PF3D7_1410300 WD repeat-containing protein, putative, Plasmodium falciparum

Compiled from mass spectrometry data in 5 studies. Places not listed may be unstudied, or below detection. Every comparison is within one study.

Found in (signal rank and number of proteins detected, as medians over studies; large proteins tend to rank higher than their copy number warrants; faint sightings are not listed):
- gametocytes [no. 1500 of 4300 (1 study)]
- cultured cells (Plasmodium falciparum with Homo sapiens) [no. 1500 of 2600 (1 study)]
- cultured cells [no. 2000 of 3800 (2 studies, 1800 to 2100)]
- asexual blood stage (Plasmodium falciparum with Homo sapiens) [no. 2800 of 5900 (1 study)]

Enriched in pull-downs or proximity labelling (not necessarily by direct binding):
- PfSAMS-GFP-BirA pull-down vs wild-type NF54 control pull-down, in streptavidin pull-downs from schizont-stage Plasmodium falciparum NF54 parasites cultured in human erythrocytes: quantified only in PfSAMS BioID (n=3)